== Skeletal muscle phosphatidylcholine and phosphatidylinositol species in Scd1-defective versus wild-type mice ==

Mice homozygous for the Scd1 ab-2J allele carry a premature stop codon in the stearoyl-CoA desaturase 1 gene. They cannot efficiently make the monounsaturated fatty acids palmitoleate (16:1) and oleate (18:1) from saturated precursors. Hind leg skeletal muscle from 6-week-old male mutants and wild-type males was analysed by targeted LC-MS/MS for phosphatidylcholine (PC) and phosphatidylinositol (PI) species.

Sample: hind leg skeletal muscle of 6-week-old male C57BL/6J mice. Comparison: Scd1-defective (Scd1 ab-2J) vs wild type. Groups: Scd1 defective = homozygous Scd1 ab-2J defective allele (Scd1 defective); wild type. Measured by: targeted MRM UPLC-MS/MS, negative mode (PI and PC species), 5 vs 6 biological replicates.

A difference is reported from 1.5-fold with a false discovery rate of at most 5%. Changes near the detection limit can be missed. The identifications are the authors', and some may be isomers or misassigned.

Of 44 compounds compared, 7 were higher and 17 lower in “Scd1 defective” than in “wild type”.

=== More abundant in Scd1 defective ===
PC 18:0_18:2: 2.4x, 5/5 agree; PI 18:0_18:2: 2.2x, 5/5 agree; PI 16:0_18:2: 1.9x, 4/5 agree; PI 18:0_22:5: 1.8x, 5/5 agree; PC 18:0_22:5: 1.8x, 5/5 agree; PC 18:0_22:6: 1.7x, 5/5 agree; PC 16:0_18:2: 1.6x, 5/5 agree.

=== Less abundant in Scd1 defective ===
PC 16:1_20:4: 9.3x, 5/5 agree; PI 18:1_22:4: 7.3x, 5/5 agree; PC 16:1_18:1: 5.6x, 5/5 agree; PI 16:1_18:1: 4.1x, 5/5 agree; PC 16:0_16:1: 3.4x, 5/5 agree; PC 18:1_22:4: 3.3x, 5/5 agree; PC 18:1_20:4: 3.3x, 5/5 agree; PC 18:1_20:3: 2.6x, 5/5 agree; PC 16:0_22:4: 2.5x, 5/5 agree; PI 18:1_18:1: 2.4x, 5/5 agree; PC 16:0_20:4: 2.3x, 5/5 agree; PI 18:1_20:4: 2.3x, 5/5 agree; PC 18:1_18:1: 2.1x, 5/5 agree; PI 16:0_18:1: 2.1x, 4/5 agree; PC 18:1_22:6: 1.7x, 4/5 agree; PC 18:0_22:4: 1.7x, 5/5 agree; PC 16:0_20:3: 1.5x, 5/5 agree.

Species carrying 16:1 or 18:1 chains decline, led by PC 16:1_20:4 (down 9.3-fold) and PI 18:1_22:4 (down 7.3-fold). The increases centre on linoleate-containing species such as PC 18:0_18:2 and PI 18:0_18:2. Intermuscular fat in whole-leg muscle may add to these shifts.